# Saccharomyces cerevisiae SIP3, Membrane-anchored lipid-binding protein SIP3

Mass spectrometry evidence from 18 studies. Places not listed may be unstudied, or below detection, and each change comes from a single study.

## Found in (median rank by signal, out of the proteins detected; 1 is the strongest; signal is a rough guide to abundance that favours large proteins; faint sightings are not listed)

cultured cells; rank 2700 of 4100 (8 studies, middle half 2300 to 2800)

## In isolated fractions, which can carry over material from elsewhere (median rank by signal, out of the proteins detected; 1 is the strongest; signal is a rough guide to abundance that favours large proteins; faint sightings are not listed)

cultured cells, ER membranes, Rtn1 immunoisolation; rank 120 of 1600 (1 study)
cultured cells, ER membranes, Elo3 immunoisolation; rank 160 of 2100 (1 study)
cultured cells, carbonate-washed membranes; rank 420 of 2900 (1 study)
cultured cells, vacuolar membrane; rank 580 of 2600 (1 study)
cultured cells, chromatin; rank 980 of 4300 (2 studies, 870 to 1100)
cultured cells, crude membranes; rank 1000 of 3500 (1 study)

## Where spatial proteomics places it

endoplasmic reticulum; yeast cells

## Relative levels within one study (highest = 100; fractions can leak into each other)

fractions of cultured cells: ER membranes, Rtn1 immunoisolation 100, carbonate-washed membranes 19, crude membranes 8, whole 3

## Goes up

wild-type Saccharomyces cerevisiae cells grown in SCD medium; tunicamycin (4 h) vs untreated: 3-fold (n=4)
wild-type Saccharomyces cerevisiae cells grown in SCD medium; rpn4 deletion vs wild type, both untreated: 3-fold (n=4)

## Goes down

mitochondria isolated from Saccharomyces cerevisiae YPH499 cells; 37 °C vs 23 °C in wild type: 1.9-fold (n=4)

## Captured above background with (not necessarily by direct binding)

GFP-Trap pull-downs from baker's yeast cells; Pwp2-GFP pull-down vs GFP alone, both with b2-DHFR clogger induced: quantified only in Pwp2 clogger (n=4)
streptavidin pull-downs from Saccharomyces cerevisiae cells; Tpk2-TurboID pull-down vs wild type without TurboID: quantified only in Tpk2-TurboID (n=2)

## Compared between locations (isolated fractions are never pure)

Saccharomyces cerevisiae cells expressing Elo3 bait grown in SCD complete medium; Elo3-isolated ER membranes vs whole cell lysate: 21-fold higher (n=3)
Saccharomyces cerevisiae cells expressing Rtn1 bait grown in SCD complete medium; Rtn1-isolated ER membranes vs whole cell lysate: 21-fold higher (n=3)

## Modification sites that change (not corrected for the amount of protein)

S27 phosphorylation (P38717): Saccharomyces cerevisiae cells grown in synthetic dextrose complete medium; rapamycin for 1 h vs untreated, in npr1 deletion cells: 2.6-fold higher (n=3)
S286 phosphorylation (P38717): Saccharomyces cerevisiae cells grown in SD medium; 8 days of starvation vs exponential growth, both untreated: quantified only in day 8 untreated (n=3)